Title: Proteome of a TMN-selected Escherichia coli Ec1655 variant grown as biofilm without biocide (1 to 403 of 2423)

This variant was isolated from biofilms of E. coli strain Ec1655 after about a month of repeated exposure to the amine biocide TMN, a cationic surfactant that damages the cell envelope. Variants selected this way often carried mutations in lipopolysaccharide biosynthesis genes and showed low-level rifampicin resistance. Here the variant was grown as a 72 h biofilm in diluted tryptic soy broth, then kept 24 h at 20 °C in fresh medium without biocide, and whole cells were lysed.

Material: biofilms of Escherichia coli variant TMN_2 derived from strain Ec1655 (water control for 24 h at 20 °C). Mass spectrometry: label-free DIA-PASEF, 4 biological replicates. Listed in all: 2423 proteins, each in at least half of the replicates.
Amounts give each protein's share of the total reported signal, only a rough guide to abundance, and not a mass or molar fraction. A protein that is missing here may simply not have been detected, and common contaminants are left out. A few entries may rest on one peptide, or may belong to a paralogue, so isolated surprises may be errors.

1. ompA Outer membrane protein A [P0A910] | 1.6%
2. cspA Cold shock protein CspA [P0A9X9] | 1.6%
3. rplL Large ribosomal subunit protein bL12 [P0A7K2] | 1.4%
4. tufA/tufB Elongation factor Tu 1 [P0CE47] | 1.1%
5. rpsP Small ribosomal subunit protein bS16 [P0A7T3] | 1.1%
6. hupA DNA-binding protein HU-alpha [P0ACF0] | 1%
7. rplQ Large ribosomal subunit protein bL17 [P0AG44] | 0.97%
8. aceA Isocitrate lyase [P0A9G6] | 0.95%
9. rplF Large ribosomal subunit protein uL6 [P0AG55] | 0.88%
10. rpsR Small ribosomal subunit protein bS18 [P0A7T7] | 0.86%
11. rplC Large ribosomal subunit protein uL3 [P60438] | 0.79%
12. cspC Cold shock-like protein CspC [P0A9Y6] | 0.77%
13. gapA Glyceraldehyde-3-phosphate dehydrogenase A [P0A9B2] | 0.76%
14. rplX Large ribosomal subunit protein uL24 [P60624] | 0.71%
15. glpK Glycerol kinase [P0A6F3] | 0.71%
16. icd Isocitrate dehydrogenase [NADP] [P08200] | 0.67%
17. rplA Large ribosomal subunit protein uL1 [P0A7L0] | 0.66%
18. rpsI Small ribosomal subunit protein uS9 [P0A7X3] | 0.63%
19. cspE Cold shock-like protein CspE [P0A972] | 0.61%
20. eno Enolase [P0A6P9] | 0.6%
21. tnaA Tryptophanase [P0A853] | 0.59%
22. rplY Large ribosomal subunit protein bL25 [P68919] | 0.58%
23. rpmD Large ribosomal subunit protein uL30 [P0AG51] | 0.57%
24. hns DNA-binding protein H-NS [P0ACF8] | 0.56%
25. mdh Malate dehydrogenase [P61889] | 0.54%
26. rpsU Small ribosomal subunit protein bS21 [P68679] | 0.5%
27. rplE Large ribosomal subunit protein uL5 [P62399] | 0.49%
28. rpsA Small ribosomal subunit protein bS1 [P0AG67] | 0.49%
29. rpsJ Small ribosomal subunit protein uS10 [P0A7R5] | 0.48%
30. rplD Large ribosomal subunit protein uL4 [P60723] | 0.47%
31. pflB Formate acetyltransferase 1 [P09373] | 0.47%
32. rplM Large ribosomal subunit protein uL13 [P0AA10] | 0.47%
33. rpsT Small ribosomal subunit protein bS20 [P0A7U7] | 0.47%
34. rpsE Small ribosomal subunit protein uS5 [P0A7W1] | 0.46%
35. rplI Large ribosomal subunit protein bL9 [P0A7R1] | 0.46%
36. sra Stationary-phase-induced ribosome-associated protein [P68191] | 0.45%
37. atpA ATP synthase subunit alpha [P0ABB0] | 0.43%
38. rplB Large ribosomal subunit protein uL2 [P60422] | 0.43%
39. rpsD Small ribosomal subunit protein uS4 [P0A7V8] | 0.42%
40. rpmB Large ribosomal subunit protein bL28 [P0A7M2] | 0.42%
41. adk Adenylate kinase [P69441] | 0.42%
42. osmY Osmotically-inducible protein Y [P0AFH8] | 0.42%
43. atpD ATP synthase subunit beta [P0ABB4] | 0.41%
44. ridA 2-iminobutanoate/2-iminopropanoate deaminase [P0AF93] | 0.4%
45. pgk Phosphoglycerate kinase [P0A799] | 0.4%
46. rplU Large ribosomal subunit protein bL21 [P0AG48] | 0.39%
47. glpD Aerobic glycerol-3-phosphate dehydrogenase [P13035] | 0.39%
48. rpsG Small ribosomal subunit protein uS7 [P02359] | 0.38%
49. rplJ Large ribosomal subunit protein uL10 [P0A7J3] | 0.38%
50. rpsB Small ribosomal subunit protein uS2 [P0A7V0] | 0.38%
51. upp Uracil phosphoribosyltransferase [P0A8F0] | 0.38%
52. adhE Bifunctional aldehyde-alcohol dehydrogenase AdhE [P0A9Q7] | 0.37%
53. rplK Large ribosomal subunit protein uL11 [P0A7J7] | 0.37%
54. rplN Large ribosomal subunit protein uL14 [P0ADY3] | 0.37%
55. groEL Chaperonin GroEL [P0A6F5] | 0.36%
56. rpsC Small ribosomal subunit protein uS3 [P0A7V3] | 0.35%
57. pyrI Aspartate carbamoyltransferase regulatory chain [P0A7F3] | 0.35%
58. rplV Large ribosomal subunit protein uL22 [P61175] | 0.34%
59. tig Trigger factor [P0A850] | 0.34%
60. ahpC Alkyl hydroperoxide reductase C [P0AE08] | 0.34%
61. dnaK Chaperone protein DnaK [P0A6Y8] | 0.33%
62. ompX Outer membrane protein X [P0A917] | 0.33%
63. rpsF Small ribosomal subunit protein bS6 [P02358] | 0.33%
64. skp Chaperone protein Skp [P0AEU7] | 0.33%
65. pnp Polyribonucleotide nucleotidyltransferase [P05055] | 0.33%
66. tsf Elongation factor Ts [P0A6P1] | 0.32%
67. rpsH Small ribosomal subunit protein uS8 [P0A7W7] | 0.32%
68. rplO Large ribosomal subunit protein uL15 [P02413] | 0.31%
69. rpsK Small ribosomal subunit protein uS11 [P0A7R9] | 0.31%
70. aceE Pyruvate dehydrogenase E1 component [P0AFG8] | 0.31%
71. purA Adenylosuccinate synthetase [P0A7D4] | 0.31%
72. rbsB Ribose import binding protein RbsB [P02925] | 0.3%
73. rpsM Small ribosomal subunit protein uS13 [P0A7S9] | 0.3%
74. gpmA 2,3-bisphosphoglycerate-dependent phosphoglycerate mutase [P62707] | 0.3%
75. rpoB DNA-directed RNA polymerase subunit beta [P0A8V2] | 0.3%
76. ihfA Integration host factor subunit alpha [P0A6X7] | 0.3%
77. oppA Periplasmic oligopeptide-binding protein OppA [P23843] | 0.3%
78. sucC Succinate--CoA ligase [ADP-forming] subunit beta [P0A836] | 0.3%
79. frr Ribosome-recycling factor [P0A805] | 0.3%
80. talB Transaldolase B [P0A870] | 0.28%
81. glyA Serine hydroxymethyltransferase [P0A825] | 0.28%
82. pykF Pyruvate kinase I [P0AD61] | 0.28%
83. ppa Inorganic pyrophosphatase [P0A7A9] | 0.28%
84. dppA Dipeptide-binding protein [P23847] | 0.28%
85. galU UTP--glucose-1-phosphate uridylyltransferase [P0AEP3] | 0.27%
86. rplS Large ribosomal subunit protein bL19 [P0A7K6] | 0.27%
87. pyrB Aspartate carbamoyltransferase catalytic subunit [P0A786] | 0.27%
88. rpsN Small ribosomal subunit protein uS14 [P0AG59] | 0.27%
89. gadA Glutamate decarboxylase alpha [P69908] | 0.27%
90. acnB Aconitate hydratase B [P36683] | 0.26%
91. carB Carbamoyl phosphate synthase large chain [P00968] | 0.26%
92. rpsL Small ribosomal subunit protein uS12 [P0A7S3] | 0.26%
93. aspA Aspartate ammonia-lyase [P0AC38] | 0.26%
94. efp Elongation factor P [P0A6N4] | 0.25%
95. rpmA Large ribosomal subunit protein bL27 [P0A7L8] | 0.25%
96. gnd 6-phosphogluconate dehydrogenase, decarboxylating [P00350] | 0.25%
97. rpoC DNA-directed RNA polymerase subunit beta' [P0A8T7] | 0.25%
98. ompF Outer membrane porin F [P02931] | 0.25%
99. gatY D-tagatose-1,6-bisphosphate aldolase subunit GatY [P0C8J6] | 0.25%
100. ihfB Integration host factor subunit beta [P0A6Y1] | 0.24%
101. cspB Cold shock-like protein CspB [P36995] | 0.24%
102. aceF Dihydrolipoyllysine-residue acetyltransferase component of pyruvate dehydrogenase complex [P06959] | 0.24%
103. cydA Cytochrome bd-I ubiquinol oxidase subunit 1 [P0ABJ9] | 0.23%
104. yqjD Uncharacterized protein YqjD [P64581] | 0.23%
105. fkpA FKBP-type peptidyl-prolyl cis-trans isomerase FkpA [P45523] | 0.23%
106. gadC Glutamate/gamma-aminobutyrate antiporter [P63235] | 0.23%
107. aceB Malate synthase A [P08997] | 0.23%
108. deaD ATP-dependent RNA helicase DeaD [P0A9P6] | 0.23%
109. tpx Thiol peroxidase [P0A862] | 0.22%
110. crr PTS system glucose-specific EIIA component [P69783] | 0.22%
111. fbaA Fructose-bisphosphate aldolase class 2 [P0AB71] | 0.22%
112. lpp Major outer membrane lipoprotein Lpp [P69776] | 0.22%
113. elaB Protein ElaB [P0AEH5] | 0.22%
114. rpmF Large ribosomal subunit protein bL32 [P0A7N4] | 0.22%
115. dps DNA protection during starvation protein [P0ABT2] | 0.22%
116. sucD Succinate--CoA ligase [ADP-forming] subunit alpha [P0AGE9] | 0.21%
117. carA Carbamoyl phosphate synthase small chain [P0A6F1] | 0.21%
118. fusA Elongation factor G [P0A6M8] | 0.21%
119. yjbJ UPF0337 protein YjbJ [P68206] | 0.21%
120. gltA Citrate synthase [P0ABH7] | 0.2%
121. pckA Phosphoenolpyruvate carboxykinase (ATP) [P22259] | 0.2%
122. ompC Outer membrane porin C [P06996] | 0.2%
123. trxA Thioredoxin 1 [P0AA25] | 0.2%
124. gatA PTS system galactitol-specific EIIA component [P69828] | 0.2%
125. pepD Cytosol non-specific dipeptidase [P15288] | 0.19%
126. sucB Dihydrolipoyllysine-residue succinyltransferase component of 2-oxoglutarate dehydrogenase complex [P0AFG6] | 0.19%
127. yajC Sec translocon accessory complex subunit YajC [P0ADZ7] | 0.19%
128. bipA Large ribosomal subunit assembly factor BipA [P0DTT0] | 0.18%
129. rho Transcription termination factor Rho [P0AG30] | 0.18%
130. malE Maltose/maltodextrin-binding periplasmic protein [P0AEX9] | 0.17%
131. rpmG Large ribosomal subunit protein bL33 [P0A7N9] | 0.17%
132. mglB D-galactose/methyl-galactoside binding periplasmic protein MglB [P0AEE5] | 0.17%
133. kbp Potassium binding protein Kbp [P0ADE6] | 0.17%
134. thrS Threonine--tRNA ligase [P0A8M3] | 0.16%
135. sdhA Succinate dehydrogenase flavoprotein subunit [P0AC41] | 0.16%
136. pykA Pyruvate kinase II [P21599] | 0.16%
137. cysK Cysteine synthase A [P0ABK5] | 0.16%
138. ompW Outer membrane protein W [P0A915] | 0.16%
139. fliC Flagellin [P04949] | 0.16%
140. cspG Cold shock-like protein CspG [P0A978] | 0.16%
141. acpP Acyl carrier protein [P0A6A8] | 0.16%
142. tpiA Triosephosphate isomerase [P0A858] | 0.16%
143. ppc Phosphoenolpyruvate carboxylase [P00864] | 0.16%
144. wrbA NAD(P)H dehydrogenase (quinone) [P0A8G6] | 0.16%
145. fabI Enoyl-[acyl-carrier-protein] reductase [NADH] FabI [P0AEK4] | 0.16%
146. sodA Superoxide dismutase [Mn] [P00448] | 0.16%
147. pyrC Dihydroorotase [P05020] | 0.15%
148. fklB FKBP-type 22 kDa peptidyl-prolyl cis-trans isomerase [P0A9L3] | 0.15%
149. lrp Leucine-responsive regulatory protein [P0ACJ0] | 0.15%
150. asnS Asparagine--tRNA ligase [P0A8M0] | 0.15%
151. mtlA PTS system mannitol-specific EIICBA component [P00550] | 0.15%
152. yaeH UPF0325 protein YaeH [P62768] | 0.15%
153. hfq RNA-binding protein Hfq [P0A6X3] | 0.15%
154. ackA Acetate kinase [P0A6A3] | 0.15%
155. aldA Lactaldehyde dehydrogenase [P25553] | 0.15%
156. yahO Uncharacterized protein YahO [P75694] | 0.15%
157. ycaC Probable hydrolase YcaC [P21367] | 0.15%
158. yfcZ UPF0381 protein YfcZ [P0AD33] | 0.15%
159. ptsI Phosphoenolpyruvate-protein phosphotransferase [P08839] | 0.15%
160. rpsO Small ribosomal subunit protein uS15 [P0ADZ4] | 0.15%
161. fruB Multiphosphoryl transfer protein [P69811] | 0.14%
162. rplT Large ribosomal subunit protein bL20 [P0A7L3] | 0.14%
163. tktA Transketolase 1 [P27302] | 0.14%
164. pfkA ATP-dependent 6-phosphofructokinase isozyme 1 [P0A796] | 0.14%
165. arcA Aerobic respiration control protein ArcA [P0A9Q1] | 0.14%
166. atpG ATP synthase gamma chain [P0ABA6] | 0.14%
167. grcA Autonomous glycyl radical cofactor [P68066] | 0.14%
168. manX PTS system mannose-specific EIIAB component [P69797] | 0.14%
169. infB Translation initiation factor IF-2 [P0A705] | 0.14%
170. aspC Aspartate aminotransferase [P00509] | 0.14%
171. hflC Modulator of FtsH protease HflC [P0ABC3] | 0.14%
172. pta Phosphate acetyltransferase [P0A9M8] | 0.14%
173. purC Phosphoribosylaminoimidazole-succinocarboxamide synthase [P0A7D7] | 0.13%
174. ssb Single-stranded DNA-binding protein [P0AGE0] | 0.13%
175. accB Biotin carboxyl carrier protein of acetyl-CoA carboxylase [P0ABD8] | 0.13%
176. mreB Cell shape-determining protein MreB [P0A9X4] | 0.13%
177. groES Co-chaperonin GroES [P0A6F9] | 0.13%
178. frdB Fumarate reductase iron-sulfur subunit [P0AC47] | 0.13%
179. guaB Inosine-5'-monophosphate dehydrogenase [P0ADG7] | 0.13%
180. rplR Large ribosomal subunit protein uL18 [P0C018] | 0.13%
181. serA D-3-phosphoglycerate dehydrogenase [P0A9T0] | 0.13%
182. nusG Transcription termination/antitermination protein NusG [P0AFG0] | 0.13%
183. prs Ribose-phosphate pyrophosphokinase [P0A717] | 0.13%
184. atpF ATP synthase subunit b [P0ABA0] | 0.13%
185. yhbY RNA-binding protein YhbY [P0AGK4] | 0.13%
186. tolB Tol-Pal system protein TolB [P0A855] | 0.13%
187. hslU ATP-dependent protease ATPase subunit HslU [P0A6H5] | 0.12%
188. ndk Nucleoside diphosphate kinase [P0A763] | 0.12%
189. fabA 3-hydroxydecanoyl-[acyl-carrier-protein] dehydratase [P0A6Q3] | 0.12%
190. gpmI 2,3-bisphosphoglycerate-independent phosphoglycerate mutase [P37689] | 0.12%
191. rraB Regulator of ribonuclease activity B [P0AF90] | 0.12%
192. yajQ Nucleotide-binding protein YajQ [P0A8E7] | 0.12%
193. lon Lon protease [P0A9M0] | 0.12%
194. hldD ADP-L-glycero-D-manno-heptose-6-epimerase [P67910] | 0.12%
195. kdsA 2-dehydro-3-deoxyphosphooctonate aldolase [P0A715] | 0.12%
196. rpoA DNA-directed RNA polymerase subunit alpha [P0A7Z4] | 0.12%
197. sodB Superoxide dismutase [Fe] [P0AGD3] | 0.12%
198. ftsH ATP-dependent zinc metalloprotease FtsH [P0AAI3] | 0.12%
199. gmhA Phosphoheptose isomerase [P63224] | 0.12%
200. yiaF Uncharacterized protein YiaF [P0ADK0] | 0.11%
201. rraA Regulator of ribonuclease activity A [P0A8R0] | 0.11%
202. dcrB Inner membrane lipoprotein DcrB [P0AEE1] | 0.11%
203. lysS Lysine--tRNA ligase [P0A8N3] | 0.11%
204. crl Sigma factor-binding protein Crl [P24251] | 0.11%
205. minD Septum site-determining protein MinD [P0AEZ3] | 0.11%
206. yggE Uncharacterized protein YggE [P0ADS6] | 0.11%
207. tcyJ L-cystine-binding protein TcyJ [P0AEM9] | 0.11%
208. ygiW Protein YgiW [P0ADU5] | 0.11%
209. rcsB Transcriptional regulatory protein RcsB [P0DMC7] | 0.1%
210. bamA Outer membrane protein assembly factor BamA [P0A940] | 0.1%
211. glnA Glutamine synthetase [P0A9C5] | 0.1%
212. proS Proline--tRNA ligase [P16659] | 0.1%
213. recA Protein RecA [P0A7G6] | 0.1%
214. gpt Xanthine-guanine phosphoribosyltransferase [P0A9M5] | 0.1%
215. grxC Glutaredoxin 3 [P0AC62] | 0.1%
216. degP Periplasmic serine endoprotease DegP [P0C0V0] | 0.099%
217. acs Acetyl-coenzyme A synthetase [P27550] | 0.099%
218. degQ Periplasmic pH-dependent serine endoprotease DegQ [P39099] | 0.099%
219. sdhB Succinate dehydrogenase iron-sulfur subunit [P07014] | 0.098%
220. bamB Outer membrane protein assembly factor BamB [P77774] | 0.098%
221. ydgA Protein YdgA [P77804] | 0.096%
222. yeaG Serine/threonine kinase YeaG [P0ACY3] | 0.096%
223. deoD Purine nucleoside phosphorylase DeoD-type [P0ABP8] | 0.095%
224. ftsZ Cell division protein FtsZ [P0A9A6] | 0.095%
225. fur Ferric uptake regulation protein [P0A9A9] | 0.095%
226. fldA Flavodoxin 1 [P61949] | 0.095%
227. cydB Cytochrome bd-I ubiquinol oxidase subunit 2 [P0ABK2] | 0.094%
228. gyrA DNA gyrase subunit A [P0AES4] | 0.093%
229. sspA Stringent starvation protein A [P0ACA3] | 0.093%
230. nfuA Fe/S biogenesis protein NfuA [P63020] | 0.093%
231. glnB Nitrogen regulatory protein P-II 1 [P0A9Z1] | 0.092%
232. infC Translation initiation factor IF-3 [P0A707] | 0.092%
233. lpdA Dihydrolipoyl dehydrogenase [P0A9P0] | 0.092%
234. fabG 3-oxoacyl-[acyl-carrier-protein] reductase FabG [P0AEK2] | 0.092%
235. fruK 1-phosphofructokinase [P0AEW9] | 0.089%
236. pepN Aminopeptidase N [P04825] | 0.089%
237. manZ PTS system mannose-specific EIID component [P69805] | 0.088%
238. rplW Large ribosomal subunit protein uL23 [P0ADZ0] | 0.088%
239. deoB Phosphopentomutase [P0A6K6] | 0.088%
240. cyoA Cytochrome bo(3) ubiquinol oxidase subunit 2 [P0ABJ1] | 0.087%
241. yccU Uncharacterized protein YccU [P75874] | 0.087%
242. accC Biotin carboxylase [P24182] | 0.087%
243. gstB Glutathione S-transferase GstB [P0ACA7] | 0.086%
244. ptsG PTS system glucose-specific EIICB component [P69786] | 0.085%
245. iscS Cysteine desulfurase IscS [P0A6B7] | 0.084%
246. rpsS Small ribosomal subunit protein uS19 [P0A7U3] | 0.084%
247. nusA Transcription termination/antitermination protein NusA [P0AFF6] | 0.084%
248. crp DNA-binding transcriptional dual regulator CRP [P0ACJ8] | 0.083%
249. eda KHG/KDPG aldolase [P0A955] | 0.083%
250. ygaM Uncharacterized protein YgaM [P0ADQ7] | 0.083%
251. glnH Glutamine-binding periplasmic protein [P0AEQ3] | 0.083%
252. fabB 3-oxoacyl-[acyl-carrier-protein] synthase 1 [P0A953] | 0.083%
253. glyS Glycine--tRNA ligase beta subunit [P00961] | 0.082%
254. sucA 2-oxoglutarate dehydrogenase E1 component [P0AFG3] | 0.082%
255. galF UTP--glucose-1-phosphate uridylyltransferase [P0AAB6] | 0.081%
256. serS Serine--tRNA ligase [P0A8L1] | 0.081%
257. fbaB Fructose-bisphosphate aldolase class 1 [P0A991] | 0.081%
258. uspG Universal stress protein UP12 [P39177] | 0.079%
259. lamB Maltoporin [P02943] | 0.079%
260. fruA PTS system fructose-specific EIIB'BC component [P20966] | 0.079%
261. dapD 2,3,4,5-tetrahydropyridine-2,6-dicarboxylate N-succinyltransferase [P0A9D8] | 0.079%
262. pyrG CTP synthase [P0A7E5] | 0.079%
263. yfiF Uncharacterized tRNA/rRNA methyltransferase YfiF [P0AGJ5] | 0.079%
264. bamD Outer membrane protein assembly factor BamD [P0AC02] | 0.079%
265. fabF 3-oxoacyl-[acyl-carrier-protein] synthase 2 [P0AAI5] | 0.078%
266. ppnP Pyrimidine/purine nucleoside phosphorylase [P0C037] | 0.078%
267. asd Aspartate-semialdehyde dehydrogenase [P0A9Q9] | 0.078%
268. luxS S-ribosylhomocysteine lyase [P45578] | 0.078%
269. glpA Anaerobic glycerol-3-phosphate dehydrogenase subunit A [P0A9C0] | 0.077%
270. htpG Chaperone protein HtpG [P0A6Z3] | 0.077%
271. yihI Der GTPase-activating protein YihI [P0A8H6] | 0.077%
272. metK S-adenosylmethionine synthase [P0A817] | 0.076%
273. deoC Deoxyribose-phosphate aldolase [P0A6L0] | 0.076%
274. btuE Thioredoxin/glutathione peroxidase BtuE [P06610] | 0.076%
275. gcvT Aminomethyltransferase [P27248] | 0.076%
276. maeB NADP-dependent malic enzyme [P76558] | 0.076%
277. zapG Z-ring associated protein G [P0ADW3] | 0.076%
278. katE Catalase HPII [P21179] | 0.075%
279. rplP Large ribosomal subunit protein uL16 [P0ADY7] | 0.075%
280. gyrB DNA gyrase subunit B [P0AES6] | 0.075%
281. gltX Glutamate--tRNA ligase [P04805] | 0.074%
282. argT Lysine/arginine/ornithine-binding periplasmic protein [P09551] | 0.073%
283. dacA D-alanyl-D-alanine carboxypeptidase DacA [P0AEB2] | 0.073%
284. gcd Quinoprotein glucose dehydrogenase [P15877] | 0.073%
285. clpX ATP-dependent Clp protease ATP-binding subunit ClpX [P0A6H1] | 0.073%
286. osmE Osmotically-inducible putative lipoprotein OsmE [P0ADB1] | 0.073%
287. acrA Multidrug efflux pump subunit AcrA [P0AE06] | 0.072%
288. nusB Transcription antitermination protein NusB [P0A780] | 0.072%
289. glf UDP-galactopyranose mutase [P37747] | 0.072%
290. osmC Peroxiredoxin OsmC [P0C0L2] | 0.072%
291. frdA Fumarate reductase flavoprotein subunit [P00363] | 0.071%
292. ydcL Uncharacterized lipoprotein YdcL [P64451] | 0.071%
293. guaC GMP reductase [P60560] | 0.071%
294. bamC Outer membrane protein assembly factor BamC [P0A903] | 0.071%
295. rne Ribonuclease E [P21513] | 0.071%
296. pyrD Dihydroorotate dehydrogenase (quinone) [P0A7E1] | 0.07%
297. dacC D-alanyl-D-alanine carboxypeptidase DacC [P08506] | 0.07%
298. ribB 3,4-dihydroxy-2-butanone 4-phosphate synthase [P0A7J0] | 0.069%
299. mlaC Intermembrane phospholipid transport system binding protein MlaC [P0ADV7] | 0.069%
300. serC Phosphoserine aminotransferase [P23721] | 0.069%
301. glpF Glycerol uptake facilitator protein [P0AER0] | 0.069%
302. maoP Macrodomain Ori protein [P0ADN2] | 0.069%
303. glcB Malate synthase G [P37330] | 0.069%
304. leuS Leucine--tRNA ligase [P07813] | 0.069%
305. nagE PTS system N-acetylglucosamine-specific EIICBA component [P09323] | 0.069%
306. lpxA Acyl-[acyl-carrier-protein]--UDP-N-acetylglucosamine O-acyltransferase [P0A722] | 0.069%
307. guaA GMP synthase [glutamine-hydrolyzing] [P04079] | 0.069%
308. gabT 4-aminobutyrate aminotransferase GabT [P22256] | 0.068%
309. pepQ Xaa-Pro dipeptidase [P21165] | 0.068%
310. manA Mannose-6-phosphate isomerase [P00946] | 0.068%
311. rpmE Large ribosomal subunit protein bL31 [P0A7M9] | 0.068%
312. pepB Peptidase B [P37095] | 0.068%
313. talA Transaldolase A [P0A867] | 0.068%
314. pheT Phenylalanine--tRNA ligase beta subunit [P07395] | 0.067%
315. astC Succinylornithine transaminase [P77581] | 0.067%
316. lptA Lipopolysaccharide export system protein LptA [P0ADV1] | 0.067%
317. suhB Nus factor SuhB [P0ADG4] | 0.066%
318. yahK Aldehyde reductase YahK [P75691] | 0.066%
319. dkgA Methylglyoxal reductase DkgA [Q46857] | 0.066%
320. mtnN 5'-methylthioadenosine/S-adenosylhomocysteine nucleosidase [P0AF12] | 0.066%
321. purE N5-carboxyaminoimidazole ribonucleotide mutase [P0AG18] | 0.066%
322. clpB Chaperone protein ClpB [P63284] | 0.065%
323. zwf Glucose-6-phosphate 1-dehydrogenase [P0AC53] | 0.065%
324. ettA Energy-dependent translational throttle protein EttA [P0A9W3] | 0.065%
325. glpQ Glycerophosphodiester phosphodiesterase, periplasmic [P09394] | 0.064%
326. pgl 6-phosphogluconolactonase [P52697] | 0.063%
327. ydcS Bifunctional polyhydroxybutyrate synthase / ABC transporter periplasmic binding protein [P76108] | 0.063%
328. dapA 4-hydroxy-tetrahydrodipicolinate synthase [P0A6L2] | 0.063%
329. pgi Glucose-6-phosphate isomerase [P0A6T1] | 0.062%
330. trpS Tryptophan--tRNA ligase [P00954] | 0.062%
331. fabH Beta-ketoacyl-[acyl-carrier-protein] synthase III [P0A6R0] | 0.062%
332. mdoG Glucans biosynthesis protein G [P33136] | 0.062%
333. kbl 2-amino-3-ketobutyrate coenzyme A ligase [P0AB77] | 0.062%
334. mscL Large-conductance mechanosensitive channel [P0A742] | 0.061%
335. purH Bifunctional purine biosynthesis protein PurH [P15639] | 0.061%
336. ftnA Bacterial non-heme ferritin [P0A998] | 0.06%
337. psd Phosphatidylserine decarboxylase proenzyme [P0A8K1] | 0.06%
338. accD Acetyl-coenzyme A carboxylase carboxyl transferase subunit beta [P0A9Q5] | 0.06%
339. bcp Peroxiredoxin Bcp [P0AE52] | 0.06%
340. gltB Glutamate synthase [NADPH] large chain [P09831] | 0.059%
341. ppiB Peptidyl-prolyl cis-trans isomerase B [P23869] | 0.058%
342. udp Uridine phosphorylase [P12758] | 0.058%
343. fbp Fructose-1,6-bisphosphatase class 1 [P0A993] | 0.058%
344. ileS Isoleucine--tRNA ligase [P00956] | 0.057%
345. ppsA Phosphoenolpyruvate synthase [P23538] | 0.057%
346. dolP Outer membrane lipoprotein DolP [P64596] | 0.057%
347. rluB Ribosomal large subunit pseudouridine synthase B [P37765] | 0.057%
348. ppiD Periplasmic chaperone PpiD [P0ADY1] | 0.057%
349. tktB Transketolase 2 [P33570] | 0.057%
350. grpE Protein GrpE [P09372] | 0.057%
351. ybeZ PhoH-like protein [P0A9K3] | 0.057%
352. patD Gamma-aminobutyraldehyde dehydrogenase [P77674] | 0.057%
353. rlmN Dual-specificity RNA methyltransferase RlmN [P36979] | 0.057%
354. cbpA Curved DNA-binding protein [P36659] | 0.056%
355. metG Methionine--tRNA ligase [P00959] | 0.056%
356. der GTPase Der [P0A6P5] | 0.056%
357. pal Peptidoglycan-associated lipoprotein [P0A912] | 0.056%
358. cysS Cysteine--tRNA ligase [P21888] | 0.056%
359. ydgH Protein YdgH [P76177] | 0.056%
360. ynjE Thiosulfate sulfurtransferase YnjE [P78067] | 0.056%
361. dmsA Dimethyl sulfoxide reductase DmsA [P18775] | 0.056%
362. gltI Glutamate/aspartate import solute-binding protein [P37902] | 0.056%
363. cspI Cold shock-like protein CspI [P0A986] | 0.056%
364. qorA Quinone oxidoreductase 1 [P28304] | 0.056%
365. spy Periplasmic chaperone Spy [P77754] | 0.056%
366. yibF Uncharacterized GST-like protein YibF [P0ACA1] | 0.055%
367. hflK Modulator of FtsH protease HflK [P0ABC7] | 0.055%
368. dnaJ Chaperone protein DnaJ [P08622] | 0.055%
369. atpH ATP synthase subunit delta [P0ABA4] | 0.055%
370. putA Bifunctional protein PutA [P09546] | 0.055%
371. folD Bifunctional protein FolD [P24186] | 0.055%
372. clpA ATP-dependent Clp protease ATP-binding subunit ClpA [P0ABH9] | 0.054%
373. adhP Alcohol dehydrogenase, propanol-preferring [P39451] | 0.054%
374. alaS Alanine--tRNA ligase [P00957] | 0.054%
375. greA Transcription elongation factor GreA [P0A6W5] | 0.054%
376. topA DNA topoisomerase 1 [P06612] | 0.054%
377. srmB ATP-dependent RNA helicase SrmB [P21507] | 0.054%
378. aspS Aspartate--tRNA ligase [P21889] | 0.054%
379. iscU Iron-sulfur cluster assembly scaffold protein IscU [P0ACD4] | 0.053%
380. tdcF Putative reactive intermediate deaminase TdcF [P0AGL2] | 0.053%
381. lepA Elongation factor 4 [P60785] | 0.053%
382. ggt Glutathione hydrolase proenzyme [P18956] | 0.053%
383. fadL Long-chain fatty acid transport protein [P10384] | 0.052%
384. slyD FKBP-type peptidyl-prolyl cis-trans isomerase SlyD [P0A9K9] | 0.052%
385. rpiA Ribose-5-phosphate isomerase A [P0A7Z0] | 0.051%
386. gldA Glycerol dehydrogenase [P0A9S5] | 0.051%
387. csgG Curli production assembly/transport component CsgG [P0AEA2] | 0.051%
388. uspF Universal stress protein F [P37903] | 0.051%
389. msrA Peptide methionine sulfoxide reductase MsrA [P0A744] | 0.051%
390. rcsF Outer membrane lipoprotein RcsF [P69411] | 0.051%
391. gnsB Protein GnsB [P77695] | 0.05%
392. agp Glucose-1-phosphatase [P19926] | 0.05%
393. pgm Phosphoglucomutase [P36938] | 0.05%
394. rhlB ATP-dependent RNA helicase RhlB [P0A8J8] | 0.05%
395. chrR Quinone reductase [P0AGE6] | 0.05%
396. prc Tail-specific protease [P23865] | 0.05%
397. ybjP Uncharacterized lipoprotein YbjP [P75818] | 0.05%
398. glmS Glutamine--fructose-6-phosphate aminotransferase [isomerizing] [P17169] | 0.05%
399. ldhA D-lactate dehydrogenase [P52643] | 0.05%
400. yeiP Elongation factor P-like protein [P0A6N8] | 0.05%
401. actP Cation/acetate symporter ActP [P32705] | 0.05%
402. ybgS Uncharacterized protein YbgS [P0AAV6] | 0.05%
403. metQ D-methionine-binding lipoprotein MetQ [P28635] | 0.05%

Translation machinery, OmpA, glycolytic enzymes and cold shock proteins lead the list, a typical profile for E. coli cells grown at reduced temperature. Isocitrate lyase and glycerol kinase are also prominent.